**ADH1 – Alcohol dehydrogenase class-P, Arabidopsis thaliana**

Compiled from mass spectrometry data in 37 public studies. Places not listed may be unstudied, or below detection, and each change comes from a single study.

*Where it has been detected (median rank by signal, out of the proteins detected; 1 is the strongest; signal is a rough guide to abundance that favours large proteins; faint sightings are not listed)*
  cultured cells  rank 19 of 3500 (3 studies, 11 to 160)
  cell suspension culture  rank 26 of 4800 (1 study)
  seed  rank 100 of 1400 (3 studies, 62 to 120)
  dry seed  rank 190 of 2800 (1 study)
  seedling  rank 790 of 4700 (13 studies, middle half 460 to 1300)
  shoot  rank 1500 of 6100 (2 studies, 150 to 2900)
  root  rank 1800 of 6600 (5 studies, 5 to 5000)
  whole plant  rank 2100 of 4800 (4 studies, 170 to 6800)
  leaf  rank 1800 of 2600 (3 studies, 540 to 2700)

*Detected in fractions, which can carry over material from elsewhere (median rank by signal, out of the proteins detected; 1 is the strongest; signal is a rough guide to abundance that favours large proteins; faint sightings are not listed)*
  cell suspension culture, soluble fraction  rank 6 of 6000 (1 study)
  seed, monosomes  rank 180 of 6300 (1 study)
  seed, polysomes  rank 170 of 5300 (1 study)
  cotyledon, soluble fraction  rank 180 of 1800 (1 study)
  hypocotyl, cytosol  rank 280 of 2900 (1 study)
  cultured cells, clathrin-coated vesicles  rank 810 of 3400 (1 study)

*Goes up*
  150 mM NaCl vs control, 12 h [roots of Arabidopsis thaliana Col-0 seedlings]: 2.7-fold (n=4)
  300 mM mannitol vs control, 12 h [roots of Arabidopsis thaliana Col-0 seedlings]: 2.7-fold (n=4)
  300 mM mannitol vs control, 24 h [roots of Arabidopsis thaliana Col-0 seedlings]: 3.9-fold (n=4)
  150 mM NaCl for 2 days vs untreated, in Col-0 [seedlings of Arabidopsis thaliana Col-0]: 3.7-fold (n=3)
  lon1-1 mutant vs wild type Col-0 [8-day-old dark-grown seedlings of Arabidopsis thaliana]: 2.8-fold (n=3)
  var1-1 mutant vs wild type, under cold stress at 12 °C [whole Arabidopsis thaliana plants]: 2-fold (n=3)
  proUBQ10::sfGFP-MfnG (OMY-producing) vs wild type [shoots of 14-day-old Arabidopsis thaliana seedlings grown on MS Gelzan plates]: 3.4-fold (n=3)
  light-grown vs dark-grown [Arabidopsis thaliana cell suspension cultures]: 1.6-fold (n=4)
  nitrogen starvation vs control with nitrogen, in atg5 knockout [Arabidopsis thaliana plants]: 1.6-fold (n=4)

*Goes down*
  proUBQ10::sfGFP-MfnG (OMY-producing) vs wild type [roots of 14-day-old Arabidopsis thaliana seedlings grown on MS Gelzan plates]: 1.9-fold (n=3)
  48 h vs 26 h after imbibition [seeds of Arabidopsis thaliana Col-0]: 2.9-fold (n=3)
  72 h vs 48 h after imbibition [seeds of Arabidopsis thaliana Col-0]: 2.6-fold (n=3)
  72 h white light vs 0 h (etiolated) [whole seedlings of Arabidopsis thaliana Col-0 grown 3 days in the dark]: 1.6-fold (n=3)
  96 h white light vs 0 h (etiolated) [whole seedlings of Arabidopsis thaliana Col-0 grown 3 days in the dark]: 2-fold (n=3)
  rof1 rof2 double mutant vs wild type, both at 22 °C [rof1 rof2 double mutant Arabidopsis thaliana seedlings vs wild-type Arabidopsis thaliana seedlings]: 1.9-fold (n=3)